**B9d2 – B9 domain-containing protein 2 in Mus musculus**

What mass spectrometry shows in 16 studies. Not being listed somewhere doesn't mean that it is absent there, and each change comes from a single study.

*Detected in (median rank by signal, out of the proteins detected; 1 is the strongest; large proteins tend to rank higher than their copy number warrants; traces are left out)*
- soleus muscle	rank 2100 of 4800 (1 study)
- neural progenitor cells	rank 3100 of 6300 (1 study)
- retina	rank 4100 of 6900 (2 studies, 3300 to 4900)
- brain endothelial cells	rank 4200 of 7200 (1 study)
- kidney tubules	rank 4600 of 6600 (1 study)
- kidney glomerulus	rank 5300 of 8800 (1 study)
- embryonic fibroblasts	rank 6100 of 8800 (1 study)

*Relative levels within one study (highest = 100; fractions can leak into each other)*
- fractions of neural stem cells: nucleus 100, whole 48, cytosol 30

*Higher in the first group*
- C2C12 mouse myoblast cells; Zbed6 knockout vs wild type: 1.6-fold
- primary CD4+ T cells from mice transduced with an empty vector; CD3/CD28 activation for 24 h vs non-stimulated, empty vector: 2.1-fold (n=4)
- primary CD4+ T cells from mice transduced with an empty vector; CD3/CD28 activation for 48 h vs non-stimulated, empty vector: 2.6-fold (n=4)
- sorted male germ cells from mouse testis; early pachytene vs zygotene spermatocytes: quantified only in Early pachytene (n=3)

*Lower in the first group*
- membrane fraction of bone marrow cells from INR leukemic mice co-cultured with bone marrow endothelial cells; Compound 27 Elovl1 inhibitor (7 days) vs vehicle: 2-fold (n=3)
- kidney of mice with hepatocyte-specific Uox deletion and control mice; liver-specific Uox knockout vs control: 1.9-fold (n=6)

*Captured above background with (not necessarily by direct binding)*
- biotin-phenol proximity-labeled streptavidin pull-downs from AAV-infected primary mouse cortical neurons; APEX2-CDK3 proximity labeling vs control AAV: quantified only in APEX2-CDK3 (n=3)

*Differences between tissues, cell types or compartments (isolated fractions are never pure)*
- mouse neural stem cells; nucleus vs whole cell input: 2.1-fold higher (n=4)
- mouse neural stem cells; nucleus vs cytosol: 3.4-fold higher (n=4)
- Mus musculus; outer nuclear layer vs photoreceptor segments, in control mice: 3.5-fold lower (n=6)